## PS 40:2

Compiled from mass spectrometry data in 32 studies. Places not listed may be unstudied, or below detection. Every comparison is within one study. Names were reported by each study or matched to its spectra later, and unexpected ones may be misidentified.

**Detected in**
liver (Mus musculus) | 5 studies
sciatic nerve (Mus musculus) | 3 studies
brain (Mus musculus) | 2 studies
cerebral cortex (Mus musculus) | 2 studies
basal ganglia (Mus musculus) | 2 studies
cerebellum (Mus musculus) | 2 studies
hippocampus (Mus musculus) | 2 studies
hypothalamus (Mus musculus) | 2 studies
medulla (Mus musculus) | 2 studies
midbrain (Mus musculus) | 2 studies
pons (Mus musculus) | 2 studies
thalamus (Mus musculus) | 2 studies
bulb (Allium sativum) | 1 study
shoot (Arabidopsis thaliana) | 1 study
leaf (Arabidopsis thaliana) | 1 study
root (Arabidopsis thaliana) | 1 study
white adipose tissue (Homo sapiens) | 1 study
GSC 8-11 cells (Homo sapiens) | 1 study
pancreatic cyst fluid (Homo sapiens) | 1 study
BT-549 cells (Homo sapiens) | 1 study
hepatocytes (Homo sapiens) | 1 study
brain organoids (Homo sapiens) | 1 study
frontal cortex (Homo sapiens) | 1 study
leaf (Lactuca sativa) | 1 study
brain (Mesocricetus auratus) | 1 study
blood plasma (Mus musculus) | 1 study
dorsal root ganglion (Mus musculus) | 1 study
epididymal adipose tissue (Mus musculus) | 1 study
skeletal muscle (Mus musculus) | 1 study
RAW264.7 cells (Mus musculus) | 1 study
kidney (Mus musculus) | 1 study
olfactory bulb (Mus musculus) | 1 study
CH12 cells (Mus musculus) | 1 study
lung airways (Mus musculus) | 1 study
lung (Mus musculus) | 1 study
lung (Mus musculus with Mycobacterium tuberculosis) | 1 study
spinal cord (Mus musculus) | 1 study
heart (Mus musculus) | 1 study
leaf (Ocimum basilicum) | 1 study
colon (Rattus norvegicus) | 1 study
intestinal neoplasm (Rattus norvegicus) | 1 study
cultured cells (Trypanosoma brucei brucei) | 1 study

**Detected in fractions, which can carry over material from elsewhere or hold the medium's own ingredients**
frontal cortex, extracellular vesicles (Homo sapiens) | 1 study
RAW264.7 cells, dense microsomes (Mus musculus) | 1 study
RAW264.7 cells, mitochondria (Mus musculus) | 1 study
RAW264.7 cells, nucleus (Mus musculus) | 1 study
RAW264.7 cells, plasma membrane (Mus musculus) | 1 study

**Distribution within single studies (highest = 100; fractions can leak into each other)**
Mus musculus: medulla 100, pons 99, thalamus 84, cerebellum 65, down to olfactory bulb 16

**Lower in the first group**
Cre-positive (Myrf loss) vs Cre-negative, 12 weeks after tamoxifen [brain of Plp1-iCKO-Myrf mice]: 2.7× (n=5)
Cre-positive (Myrf loss) vs Cre-negative, 18 weeks after tamoxifen [brain of Plp1-iCKO-Myrf mice]: 2× (n=6)
fatty acid-enriched medium vs untreated [cultured primary human hepatocytes]: 1.8× (n=4)
Ldlr knockout vs wild type, both on high cholesterol/high fat diet [thioglycollate-elicited peritoneal macrophages of male mice]: 1.6× (n=9)
Cre-positive (Myrf loss) vs Cre-negative, 12 weeks after tamoxifen [spinal cord of Plp1-iCKO-Myrf mice]: 2.6× (n=5)
Cre-positive (Myrf loss) vs Cre-negative, 18 weeks after tamoxifen [spinal cord of Plp1-iCKO-Myrf mice]: 2.5× (n=8)
Cre-positive (Myrf loss) vs Cre-negative, 24 weeks after tamoxifen [spinal cord of Plp1-iCKO-Myrf mice]: 1.7× (n=3)

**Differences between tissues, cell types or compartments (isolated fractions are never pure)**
cerebellum vs cerebral cortex [brain regions of 92-week-old wild-type C57BL/6N mice]: 1.6× higher (n=16)
olfactory bulb vs cerebral cortex [brain regions of 92-week-old wild-type C57BL/6N mice]: 1.5× lower (n=15)